# lpxD – UDP-3-O-acylglucosamine N-acyltransferase, Pseudomonas aeruginosa

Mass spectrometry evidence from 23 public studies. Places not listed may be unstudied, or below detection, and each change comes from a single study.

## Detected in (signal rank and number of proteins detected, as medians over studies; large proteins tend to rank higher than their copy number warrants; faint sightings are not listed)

cultured cells (Pseudomonas aeruginosa with Pseudomonas phage WCHPA-P1) | rank 640 of 3400 (1 study)
cultured cells (Pseudomonas aeruginosa with Pseudomonas phage phiKZ) | rank 740 of 3000 (2 studies, 500 to 990)
cultured cells | rank 1000 of 2700 (19 studies, middle half 870 to 1200)
intracellular in epithelial cells (Pseudomonas aeruginosa with Homo sapiens) | rank 1900 of 4200 (1 study)

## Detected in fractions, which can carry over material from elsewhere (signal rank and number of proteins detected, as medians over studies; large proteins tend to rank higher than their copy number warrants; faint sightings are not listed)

cultured cells, extracellular vesicles | rank 530 of 1800 (1 study)
cultured cells, soluble fraction | rank 660 of 2200 (1 study)

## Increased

nutrient-replete growth vs 48 h nitrogen starvation, in Pseudomonas aeruginosa UCBPP-PA14 cells in MOPS minimal medium: 2.7× (n=4)